**CSN3 (COP9 signalosome complex subunit 3), Arabidopsis thaliana**

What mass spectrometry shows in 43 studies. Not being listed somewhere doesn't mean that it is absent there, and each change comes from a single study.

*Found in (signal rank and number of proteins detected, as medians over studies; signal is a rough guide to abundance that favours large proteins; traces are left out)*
• cell suspension culture; #790 of 4800 (1 study)
• mature pollen; #720 of 3700 (1 study)
• cultured cells; #820 of 3500 (3 studies, 770 to 990)
• seed; #1700 of 7800 (1 study)
• root; #1500 of 5700 (6 studies, 830 to 3200)
• seedling; #1500 of 4700 (15 studies, middle half 1200 to 2400)
• shoot; #1900 of 5200 (4 studies, 1300 to 2000)
• leaf epidermis; #1700 of 3700 (1 study)
• dry seed; #1700 of 2800 (1 study)
• whole plant; #2300 of 4600 (5 studies, 1400 to 3700)
• leaf epidermis (Arabidopsis thaliana with Fusarium graminearum); #2000 of 3600 (1 study)
• leaf; #2100 of 3200 (3 studies, 1800 to 2700)
• rosette; #2700 of 4600 (2 studies, 2500 to 2800)

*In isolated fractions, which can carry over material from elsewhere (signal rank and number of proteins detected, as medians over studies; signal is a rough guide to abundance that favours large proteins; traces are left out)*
• cell suspension culture, soluble fraction; #640 of 6000 (1 study)

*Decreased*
• imbibed (48 h) vs after-ripened seeds, monosomal fraction — seeds of Arabidopsis thaliana accession Cvi-0 — 2.6-fold (n=3)

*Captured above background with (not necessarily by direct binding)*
• 3HA-FBW2 pull-down in ago1-27 mutant vs Col-0 control — anti-HA immunoprecipitates from Arabidopsis thaliana seedlings — quantified only in FBW2 in ago1-27 (n=4)
• CHR4 pull-down vs YFP alone — GFP-trap pull-downs from nuclei of Arabidopsis thaliana shoot tissue — 5.7-fold (n=3)